**EPS8 (Epidermal growth factor receptor kinase substrate 8) in Homo sapiens [Q12929] (entries 1 to 218 of 654)**

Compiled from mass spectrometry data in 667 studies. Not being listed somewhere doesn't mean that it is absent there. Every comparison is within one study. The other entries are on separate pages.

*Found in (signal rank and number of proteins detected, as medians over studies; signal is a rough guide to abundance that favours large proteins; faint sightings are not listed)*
3D intestinal model: rank 150 of 1100 (1 study)
SU.86.86 cells: rank 490 of 7900 (1 study)
3D intestinal model (Homo sapiens with Entamoeba histolytica): rank 210 of 1200 (1 study)
MEL202 R625G-DEG cells: rank 530 of 7900 (1 study)
NUGC-4 cells: rank 300 of 2300 (1 study)
LS1034 cells: rank 600 of 7900 (1 study)
fibroblasts (Homo sapiens with Murine respirovirus): rank 600 of 7300 (1 study)
SK-MEL-28 cells: rank 730 of 11000 (1 study)
aortic smooth muscle cells: rank 520 of 5300 (1 study)
HFFF-TERT fibroblasts (Homo sapiens with human cytomegalovirus): rank 550 of 5800 (1 study)
PSN1 cells: rank 770 of 8900 (1 study)
osteoblasts: rank 690 of 7100 (1 study)
NUGC cells: rank 390 of 2200 (1 study)
MD55A3 cells: rank 730 of 7700 (1 study)
HFFF-TERT fibroblasts (Homo sapiens with Vaccinia virus): rank 800 of 6900 (2 studies, 780 to 820)
HFFF-TERT fibroblasts: rank 800 of 6900 (2 studies, 740 to 840)
HCCLM3 cells: rank 740 of 5800 (1 study)
chorionic villi: rank 380 of 1500 (1 study)
intestinal organoid monolayers (Homo sapiens with microbial community): rank 840 of 6300 (1 study)
pericytes: rank 860 of 6500 (1 study)
iPSC-derived cortical neurons: rank 730 of 4600 (1 study)
1321N1 cells: rank 1100 of 11000 (1 study)
cartilage chondrocytes: rank 620 of 3100 (1 study)
KM12 cells: rank 850 of 5500 (2 studies, 840 to 850)
inner limiting membrane: rank 300 of 670 (1 study)
bronchoalveolar lavage fluid (Homo sapiens with Severe acute respiratory syndrome coronavirus 2): rank 320 of 720 (1 study)
LS180 cells: rank 1200 of 11000 (1 study)
pericytes (Homo sapiens with Human immunodeficiency virus 1 with Severe acute respiratory syndrome coronavirus 2): rank 970 of 6500 (1 study)
Hs 578T cells: rank 920 of 5600 (2 studies, 400 to 1400)
pancreatic cancer cells: rank 990 of 6300 (1 study)
pericytes (Homo sapiens with Severe acute respiratory syndrome coronavirus 2): rank 1000 of 6500 (1 study)
mesangial cells: rank 1100 of 6800 (1 study)
SK-MEL-2 cells: rank 1100 of 6600 (1 study)
NCM460 cells: rank 480 of 1300 (1 study)
synovial membrane: rank 1100 of 7000 (1 study)
cardiac fibroblasts: rank 890 of 3900 (1 study)
451Lu cells: rank 900 of 4000 (1 study)
NCI-H1975 cells: rank 1300 of 7900 (1 study)
hCMEC/D3 cells: rank 1100 of 5500 (2 studies, 920 to 1300)
intestinal organoids: rank 510 of 1200 (2 studies, 110 to 910)
KM12L4a cells: rank 1100 of 5600 (1 study)
adipose-derived stem cells: rank 840 of 3100 (1 study)
nasal epithelium ALI culture: rank 1000 of 4300 (1 study)
SCaBER cells: rank 1100 of 5400 (1 study)
colon cancer cells: rank 1200 of 6100 (1 study)
WM239A cells: rank 1300 of 7200 (1 study)
1BR3-hTERT cells: rank 1400 of 7400 (1 study)
mesenchymal stem cells: rank 1300 of 6900 (2 studies, 1200 to 1500)
A-498 cells: rank 1200 of 5300 (2 studies, 890 to 1500)
AsPC-1 cells: rank 1000 of 4000 (3 studies, 780 to 1600)
KYSE-270 cells: rank 1500 of 8300 (1 study)
Capan-2 cells: rank 990 of 3700 (2 studies, 310 to 1700)
iPSC-derived astrocytes (Homo sapiens with JC polyomavirus): rank 1400 of 7600 (1 study)
epiretinal membrane: rank 560 of 1200 (1 study)
LPS141 cells: rank 1400 of 6600 (1 study)
LM2 cells: rank 1400 of 7400 (1 study)
UPMD2 cells: rank 940 of 3200 (1 study)
ileal surface epithelium: rank 550 of 1100 (1 study)
hTERT RPE-1 cells: rank 1400 of 7100 (3 studies, 720 to 2600)
coronary artery smooth muscle cells: rank 1000 of 3600 (2 studies)
nasal epithelium ALI culture (Homo sapiens with Severe acute respiratory syndrome coronavirus 2): rank 1100 of 4300 (1 study)
ARPE-19 cells: rank 1600 of 8300 (1 study)
SNU-C5 cells (Homo sapiens with Escherichia coli): rank 1600 of 9100 (1 study)
kidney cortex: rank 1400 of 6200 (1 study)
glioblastoma stem cells: rank 1000 of 3400 (1 study)
SNU-C5 cells: rank 1600 of 8000 (1 study)
Hep3B2.1-7 cells: rank 1400 of 6600 (1 study)
HFE cells: rank 710 of 1700 (1 study)
H441 cells: rank 1500 of 7600 (3 studies, 1300 to 1800)
kidney tubular epithelial cells: rank 1700 of 9200 (1 study)
KM12SM cells: rank 1500 of 6700 (1 study)
HPAF-II cells: rank 940 of 2700 (3 studies, 550 to 1200)
kidney tubulointerstitium: rank 1500 of 6800 (1 study)
bile: rank 810 of 2000 (2 studies, 660 to 970)
UMRC-2 cells: rank 890 of 2400 (1 study)
D283 Med cells: rank 1800 of 9600 (1 study)
EGI-1 cells: rank 1400 of 5800 (1 study)
articular chondrocytes: rank 1600 of 7200 (1 study)
KGN cells: rank 1200 of 4100 (3 studies, 890 to 1700)
Tig120 fibroblasts: rank 1100 of 3500 (1 study)
pancreatic cancer cell lines: rank 1100 of 3500 (1 study)
KM12C cells: rank 1600 of 6800 (1 study)
cultured breast cell line: rank 1600 of 6900 (1 study)
mural thrombus: rank 790 of 1700 (1 study)
TIG-3 cells: rank 1600 of 6700 (1 study)
lentoid bodies: rank 1800 of 8700 (1 study)
bone marrow mesenchymal stem cells: rank 1400 of 5500 (2 studies, 950 to 1900)
gastric cancer cell lines: rank 1700 of 7500 (1 study)
EBC-1 cells: rank 1600 of 7100 (1 study)
OMM2.5 cells: rank 1100 of 3400 (1 study)
urine: rank 850 of 1700 (6 studies, 520 to 1300)
renal proximal tubular epithelial cells: rank 1800 of 7500 (1 study)
skin: rank 1500 of 5200 (3 studies, 1000 to 3200)
renal proximal tubular epithelial cells (Homo sapiens with BK polyomavirus): rank 1800 of 7500 (1 study)
osteosarcoma cells: rank 1700 of 7100 (1 study)
giant cell tumor of bone cells: rank 1700 of 7000 (1 study)
SW1463 cells: rank 1900 of 8600 (1 study)
meibomian gland carcinoma cells: rank 1300 of 3800 (1 study)
skeletal muscle myotubes: rank 1200 of 3400 (2 studies, 860 to 1600)
Calu-3 cells (Homo sapiens with Severe acute respiratory syndrome coronavirus 2): rank 1800 of 7400 (4 studies, 1000 to 3000)
JHOC-5 cells: rank 1700 of 6900 (2 studies, 1600 to 1800)
HT-29 cells: rank 1800 of 7100 (6 studies, 650 to 3500)
synovial fibroblasts: rank 1300 of 4100 (2 studies, 1200 to 1500)
MKN45 cells: rank 1000 of 2400 (1 study)
SK-MEL-147 cells: rank 1900 of 8000 (1 study)
SNU-423 cells: rank 1700 of 6600 (1 study)
LX-2 cells: rank 1800 of 7300 (2 studies, 1500 to 2100)
OVSAHO cells: rank 1500 of 5000 (1 study)
liver metastasis: rank 1800 of 7000 (1 study)
HFFF2 cells: rank 1800 of 6700 (1 study)
BT-549 cells: rank 1700 of 5900 (4 studies, 1000 to 2500)
LN-229 cells: rank 1200 of 2900 (1 study)
prostate cancer organoids: rank 1900 of 7100 (1 study)
liver sinusoidal endothelial cells: rank 1800 of 6800 (1 study)
BJ-5ta cells: rank 1800 of 6400 (1 study)
glioma stem cells: rank 1900 of 7000 (3 studies, 1000 to 2500)
cancer cell lines: rank 1800 of 6600 (1 study)
bronchoalveolar lavage fluid: rank 1000 of 2000 (3 studies, 590 to 3000)
Huh7 cells (Homo sapiens with MERS coronavirus): rank 1900 of 6900 (1 study)
intrahepatic cholangiocarcinoma cell lines: rank 1200 of 2700 (1 study)
bone marrow mesenchymal progenitor cells: rank 1300 of 3500 (1 study)
BLM cells: rank 2000 of 7700 (1 study)
HPAC cells: rank 1100 of 2400 (3 studies, 550 to 1300)
ABC-1 cells: rank 1300 of 3300 (1 study)
fibroblasts: rank 1800 of 5700 (6 studies, 610 to 3000)
Huh7 cells (Homo sapiens with SARS coronavirus): rank 1900 of 6500 (1 study)
SW1990 cells: rank 2000 of 7000 (1 study)
ileum: rank 1400 of 3500 (1 study)
skin fibroblasts: rank 1500 of 3900 (8 studies, middle half 1300 to 1800)
SCC13 cells: rank 1600 of 4400 (1 study)
KBM-7 cells: rank 2100 of 7500 (1 study)
cultured adipocytes: rank 1800 of 6000 (1 study)
MDA-MB-468 cells: rank 2500 of 11000 (1 study)
HCA2 fibroblasts: rank 1100 of 2000 (1 study)
SGBS preadipocytes: rank 1200 of 2600 (1 study)
soleus muscle: rank 1900 of 5800 (1 study)
GP2d cells: rank 2000 of 6700 (1 study)
A375R cells: rank 1800 of 5600 (1 study)
Huh7 cells: rank 2100 of 7300 (10 studies, middle half 1800 to 2400)
skeletal muscle fibers: rank 1300 of 2800 (2 studies, 860 to 1800)
myoblasts: rank 1300 of 2700 (2 studies, 560 to 2000)
metastatic pancreatic ductal adenocarcinoma tumor: rank 2100 of 7000 (1 study)
AC16 cells (Homo sapiens with Severe acute respiratory syndrome coronavirus 2): rank 1600 of 4400 (1 study)
92-1 cells: rank 1300 of 2900 (1 study)
intestinal epithelial cell monolayers: rank 1900 of 5500 (1 study)
colorectal cancer organoids: rank 2000 of 6200 (3 studies, 1400 to 3200)
GAMG cells: rank 2100 of 7000 (2 studies, 1800 to 2400)
HCT116 cells: rank 1900 of 5900 (26 studies, middle half 1800 to 2400)
carotid atherosclerotic plaque: rank 1700 of 4400 (1 study)
Caco-2 cells (Homo sapiens with Severe acute respiratory syndrome coronavirus 2): rank 1800 of 5100 (4 studies, 930 to 3800)
OECM-1 cells: rank 2100 of 6700 (1 study)
ovarian clear cell carcinoma cells: rank 2000 of 6100 (1 study)
SNU-387 cells: rank 2000 of 6300 (2 studies, 1700 to 2300)
dental pulp stem cells: rank 1700 of 4400 (1 study)
Calu-3 cells: rank 2200 of 7400 (2 studies, 1300 to 3100)
SK-MEL-239 cells: rank 1800 of 4700 (1 study)
MKN cells: rank 1200 of 2200 (1 study)
K029A cells: rank 2100 of 6600 (1 study)
medulloblastoma tumor: rank 2300 of 8300 (1 study)
jejunal mucosa: rank 2100 of 6400 (1 study)
A549-ACE2 cells: rank 2000 of 6000 (2 studies, 910 to 3100)
MO3.13 cells: rank 1500 of 3200 (1 study)
brown adipocytes: rank 1500 of 3100 (1 study)
H1944 cells: rank 1400 of 2700 (1 study)
colon goblet cells: rank 2200 of 6800 (1 study)
SUIT-2.028 cells: rank 1100 of 1700 (1 study)
femoral artery: rank 1600 of 3600 (1 study)
proximal tubular epithelial cells: rank 2100 of 6400 (1 study)
A549 cells (Homo sapiens with Severe acute respiratory syndrome coronavirus 2): rank 2100 of 6000 (2 studies, 1900 to 2200)
myotubes: rank 1600 of 3500 (2 studies, 750 to 2400)
pancreatic tumor: rank 2400 of 8200 (2 studies, 2200 to 2600)
jejunal enterocytes: rank 2100 of 6200 (1 study)
dermal fibroblasts: rank 2000 of 5700 (9 studies, middle half 1400 to 2400)
RPTEC/TERT1 cells: rank 1600 of 3300 (2 studies, 1500 to 1700)
mammary epithelial and breast cancer cell lines: rank 1800 of 4300 (1 study)
glioblastoma cells: rank 2300 of 6800 (4 studies, 990 to 3300)
GSC456 glioblastoma stem cells: rank 2300 of 7000 (1 study)
MNT-1 cells: rank 2100 of 5800 (2 studies, 1300 to 2900)
bone marrow stromal stem cells: rank 1700 of 3700 (1 study)
RD cells: rank 2500 of 7700 (2 studies, 1800 to 3100)
bone marrow mesenchymal stromal cells: rank 2000 of 4800 (2 studies, 1600 to 2400)
subcutaneous adipose tissue: rank 2000 of 4800 (2 studies)
enteroids: rank 2300 of 6300 (1 study)
A549-ACE2 cells (Homo sapiens with Severe acute respiratory syndrome coronavirus 2): rank 2200 of 6000 (2 studies, 1100 to 3300)
MCF7-TR cells: rank 1600 of 3100 (1 study)
THP-1 macrophages (Homo sapiens with Vaccinia virus): rank 2400 of 7200 (1 study)
liver endothelial cells: rank 2700 of 8400 (1 study)
A431 cells: rank 2600 of 8000 (2 studies, 2200 to 2900)
A549 cells: rank 2400 of 6500 (21 studies, middle half 2100 to 3300)
WM-266-4 cells: rank 1400 of 2500 (1 study)
honeycomb cyst airway: rank 1700 of 3500 (1 study)
BT-20 cells: rank 2600 of 8100 (1 study)
A375 cells: rank 2300 of 6000 (13 studies, middle half 2100 to 2500)
medulloblastoma: rank 2600 of 7700 (2 studies, 2300 to 2800)
SW620 cells: rank 2400 of 6700 (4 studies, 1900 to 2700)
lymph node: rank 1300 of 2000 (1 study)
SaOS-2 cells: rank 2200 of 5400 (2 studies)
Ewing sarcoma cells: rank 2500 of 7300 (1 study)
lung: rank 2500 of 7300 (4 studies, 1800 to 3700)
transplanted colon organoids: rank 2400 of 6700 (1 study)
RPE1 cells: rank 2000 of 4600 (3 studies, 1700 to 2700)
urinary bladder: rank 1700 of 3100 (2 studies, 600 to 2700)
HFF-1 cells (Homo sapiens with Human betaherpesvirus 5): rank 2200 of 5100 (1 study)
HFF-1 cells: rank 2100 of 4700 (4 studies, 1500 to 4900)
DLD-1 cells: rank 2200 of 5200 (6 studies, 1400 to 4900)
SW480 and SW620 cells: rank 1800 of 3700 (1 study)
CFPAC-1 cells: rank 1400 of 2100 (1 study)
cancer-associated fibroblasts: rank 2500 of 6700 (2 studies, 1700 to 3300)
fibroblasts (Homo sapiens with human cytomegalovirus): rank 2500 of 6600 (1 study)
22Rv1 cells: rank 2200 of 5100 (5 studies, 1700 to 2500)
tumor: rank 2400 of 6200 (1 study)
MDA-MB-231 cells: rank 2300 of 5700 (19 studies, middle half 1900 to 2800)
iPSC-derived macrophages: rank 2200 of 5300 (3 studies, 1700 to 3100)
COR-L24 cells: rank 2800 of 8500 (1 study)
MCF7 cells: rank 2500 of 6400 (17 studies, middle half 1700 to 3200)
exocrine pancreas parenchyma: rank 2400 of 5900 (1 study)
MelJuSo cells: rank 2200 of 5000 (2 studies, 1900 to 2600)
tear fluid: rank 1800 of 3200 (2 studies, 1700 to 1800)